== I79_017225, DNA helicase in Cricetulus griseus ==

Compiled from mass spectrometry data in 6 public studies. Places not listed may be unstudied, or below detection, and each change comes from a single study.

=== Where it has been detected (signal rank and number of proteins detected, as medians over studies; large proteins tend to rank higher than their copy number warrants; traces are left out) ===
• V79 cells; rank 190 of 2200 (1 study)
• CHO-K1 cells; rank 270 of 3700 (4 studies, 150 to 430)
• CHO-K1GS cells; rank 330 of 4700 (1 study)

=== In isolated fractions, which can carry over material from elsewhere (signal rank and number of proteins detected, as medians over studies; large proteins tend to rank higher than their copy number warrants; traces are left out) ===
• CHO cells, subcellular fractions pooled; rank 530 of 4600 (1 study)

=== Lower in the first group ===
• day 7 vs day 3 of fed-batch cultivation [CHO-K1 cells from 2 L bioreactor fed-batch cultivations]: 1.6-fold (n=3)